# Staphylococcus aureus Uncharacterized protein (SAUSA300_1230)

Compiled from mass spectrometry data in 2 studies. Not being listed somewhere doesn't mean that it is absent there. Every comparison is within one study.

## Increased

- cells of Staphylococcus aureus USA300 LAC grown in TSB | 16 h vs 3 h of growth | 2.3× (n=4)
- secreted proteins from Staphylococcus aureus USA300 LAC cultures grown in TSB | 16 h vs 3 h of growth | 1.7× (n=4)

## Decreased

- Staphylococcus aureus JE2 (MRSA) cultures grown on agar | growth on bovine serum vs growth on BHI | 15× (n=5)
- Staphylococcus aureus JE2 (MRSA) cultures grown on agar | growth in milk vs growth on BHI | 22× (n=5)